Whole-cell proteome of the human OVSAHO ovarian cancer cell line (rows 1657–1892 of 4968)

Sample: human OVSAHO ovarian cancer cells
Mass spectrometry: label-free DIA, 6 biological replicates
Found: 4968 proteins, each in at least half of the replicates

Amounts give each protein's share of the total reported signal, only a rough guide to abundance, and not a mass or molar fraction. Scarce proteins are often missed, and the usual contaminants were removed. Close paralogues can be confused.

CHORDC1 — 84 ppm
PDIA5 — 84 ppm
NCOA5 — 84 ppm
THUMPD3 — 84 ppm
ZMIZ2 — 84 ppm
PCBD2 — 84 ppm
TIMM44 — 84 ppm
YTHDF2 — 84 ppm
AHNAK2 — 84 ppm
CTPS2 — 84 ppm
RO60 — 83 ppm
LCMT1 — 83 ppm
DRG2 — 83 ppm
COA4 — 83 ppm
MCCC2 — 83 ppm
RBP2 — 83 ppm
DDX39B — 83 ppm
ACY1 — 83 ppm
XRCC1 — 83 ppm
PBRM1 — 83 ppm
NUP37 — 83 ppm
OGDH — 83 ppm
YARS2 — 83 ppm
TACO1 — 82 ppm
RFC4 — 82 ppm
MRPL28 — 82 ppm
BPNT1 — 82 ppm
TOP2B — 82 ppm
ALDH16A1 — 82 ppm
RFC5 — 82 ppm
HERC4 — 82 ppm
SMC2 — 82 ppm
LAS1L — 81 ppm
KIF23 — 81 ppm
TBL2 — 81 ppm
NCBP2 — 81 ppm
MCM3 — 81 ppm
CBX5 — 81 ppm
GNAI2 — 81 ppm
SNW1 — 81 ppm
FAM120A — 81 ppm
CCDC22 — 81 ppm
UGDH — 81 ppm
MGMT — 81 ppm
ALG8 — 81 ppm
MACROD1 — 81 ppm
NCKAP1 — 81 ppm
LRBA — 81 ppm
RBM28 — 81 ppm
YIPF4 — 81 ppm
SHC1 — 80 ppm
CDH6 — 80 ppm
MTDH — 80 ppm
ERLIN2 — 80 ppm
CHD1L — 80 ppm
CAT — 80 ppm
ARF5 — 80 ppm
CHMP7 — 80 ppm
CDK5 — 80 ppm
MOV10 — 80 ppm
CYC1 — 80 ppm
TSFM — 80 ppm
TMEM263 — 80 ppm
MRPS17 — 80 ppm
IGF2BP2 — 79 ppm
TCF25 — 79 ppm
RAB21 — 79 ppm
CDK4 — 79 ppm
RABGGTB — 79 ppm
ADGRL2 — 79 ppm
TK1 — 79 ppm
NECAP2 — 79 ppm
GMPPB — 79 ppm
EFHD2 — 79 ppm
JPT2 — 79 ppm
CLCC1 — 79 ppm
NUP160 — 79 ppm
AFDN — 79 ppm
TSG101 — 79 ppm
POLR2A — 79 ppm
RDX — 79 ppm
UBE3C — 79 ppm
MRPS22 — 78 ppm
KIAA0930 — 78 ppm, detected in 4 of 6
NADK2 — 78 ppm
DBNL — 78 ppm
MRPS16 — 78 ppm
OXSR1 — 78 ppm
DNAJC9 — 78 ppm
LNPEP — 78 ppm
ANKRD17/ANKHD1 — 78 ppm
IPO9 — 78 ppm
USP7 — 78 ppm
BROX — 78 ppm
KIF1A — 78 ppm
ARMC10 — 78 ppm
CDK11B/CDK11A — 78 ppm
NLE1 — 78 ppm
GNAS — 78 ppm
RUFY1 — 78 ppm
JUP — 78 ppm
NDUFA4 — 78 ppm
NIP7 — 78 ppm
FAM91A1 — 78 ppm
GALNT2 — 78 ppm
PITRM1 — 78 ppm
SQSTM1 — 78 ppm
ZNF512 — 78 ppm
NPC2 — 78 ppm
DDX23 — 78 ppm
MYO1B — 78 ppm, detected in 5 of 6
FAHD2A — 77 ppm
PSMD5 — 77 ppm
NUP98 — 77 ppm
NMT1 — 77 ppm
NDUFA12 — 77 ppm
MBNL1 — 77 ppm
FARSA — 77 ppm
ECI2 — 77 ppm
FUBP3 — 77 ppm
NAGK — 77 ppm
PPP4C — 77 ppm
NHERF1 — 77 ppm
WASF2 — 77 ppm
GNL2 — 77 ppm
MRPL27 — 77 ppm
VMP1 — 77 ppm
VTA1 — 77 ppm
PSMB8 — 77 ppm
NACC1 — 77 ppm
NUCB2 — 77 ppm
ERO1A — 77 ppm
TCAF1 — 77 ppm
TXNRD2 — 76 ppm
UPP1 — 76 ppm, detected in 4 of 6
RAB3GAP2 — 76 ppm
MAP1S — 76 ppm
IRF3 — 76 ppm
CISD1 — 76 ppm
MRPS18A — 76 ppm
CDC23 — 76 ppm
HSD17B12 — 76 ppm
STXBP3 — 76 ppm
VPS13C — 76 ppm, detected in 4 of 6
BABAM2 — 75 ppm
PFKL — 75 ppm
TRAM1 — 75 ppm
DHX29 — 75 ppm
ISOC1 — 75 ppm
OGA — 75 ppm
ZC3HC1 — 75 ppm
GOLGA4 — 75 ppm
CDKN2AIP — 75 ppm
NFS1 — 75 ppm
ATP6V1B2 — 75 ppm
RANBP3 — 75 ppm
MRPL13 — 75 ppm
PUM3 — 74 ppm
DPP3 — 74 ppm
RBMS2 — 74 ppm
RAB5A — 74 ppm
MRPL3 — 74 ppm
NDUFS8 — 74 ppm
RNPS1 — 74 ppm
DUT — 74 ppm
PEA15 — 74 ppm
PLD3 — 74 ppm
SF3A3 — 74 ppm
LRPAP1 — 74 ppm
PPP4R1 — 73 ppm
DUSP23 — 73 ppm
NSUN4 — 73 ppm
NCEH1 — 73 ppm
RBM10 — 73 ppm
IDH3B — 73 ppm
BCLAF1 — 73 ppm
MT-CO1 — 73 ppm
GABPA — 73 ppm
MPST — 73 ppm
IGBP1 — 73 ppm
TNPO3 — 73 ppm
ADI1 — 73 ppm
UBA5 — 73 ppm
MTREX — 73 ppm
C11orf68 — 73 ppm
DNAJC11 — 73 ppm
PLPBP — 73 ppm
HK2 — 73 ppm
NARS2 — 73 ppm
SEPHS1 — 72 ppm
HLA-B — 72 ppm
GUSB — 72 ppm
PRPSAP1 — 72 ppm
ABCC4 — 72 ppm
AARSD1 — 72 ppm
TMX1 — 72 ppm
NDUFA11 — 72 ppm
COPG2 — 72 ppm
BPNT2 — 72 ppm
TRIP10 — 72 ppm
UTP18 — 72 ppm
PARVA — 72 ppm
FAF1 — 72 ppm
S100A6 — 72 ppm
NUDCD1 — 72 ppm
QSOX1 — 72 ppm
LARP4B — 72 ppm
RRP1 — 71 ppm
SRP19 — 71 ppm
MEPCE — 71 ppm
IMPA1 — 71 ppm
PPFIBP1 — 71 ppm
MCM6 — 71 ppm
TIPRL — 71 ppm
MFGE8 — 71 ppm
EMG1 — 71 ppm
CSNK2A2 — 71 ppm
TPMT — 71 ppm
STRBP — 71 ppm
TBL3 — 71 ppm
PSPC1 — 71 ppm
SAR1B — 70 ppm
MRPL38 — 70 ppm
BMP7 — 70 ppm
GALE — 70 ppm
TUBGCP3 — 70 ppm
UTP4 — 70 ppm
P4HA2 — 70 ppm
POLR1E — 70 ppm
NDUFB5 — 69 ppm
CUL3 — 69 ppm
EHD4 — 69 ppm
ISY1 — 69 ppm
PABPN1 — 69 ppm
RSU1 — 69 ppm
CFAP20 — 69 ppm